atp1 (ATP synthase subunit alpha) in Vitis vinifera

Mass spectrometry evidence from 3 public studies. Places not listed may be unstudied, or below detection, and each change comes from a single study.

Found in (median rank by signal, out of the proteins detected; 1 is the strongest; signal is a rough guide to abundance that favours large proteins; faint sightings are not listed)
berry skin [#16 of 1000 (1 study)]
berry skin (Vitis vinifera with Vitis labrusca) [#17 of 820 (1 study)]
berry skin (Vitis vinifera with Vitis berlandieri with Vitis riparia) [#19 of 1000 (1 study)]
leaf petiole (Vitis vinifera with Grapevine red blotch virus) [#48 of 4000 (1 study)]
leaf petiole [#48 of 3900 (1 study)]
leaf (Vitis vinifera with Grapevine red blotch virus) [#59 of 3000 (1 study)]
leaf [#60 of 2900 (1 study)]
berry mesocarp [#47 of 1400 (1 study)]
young leaf (Vitis vinifera with Grapevine red blotch virus) [#66 of 2400 (1 study)]
young leaf [#67 of 2400 (1 study)]

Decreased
berry mesocarp of Niagara Rosada grapevine; post-veraison vs pre-veraison: 1.8x (n=3)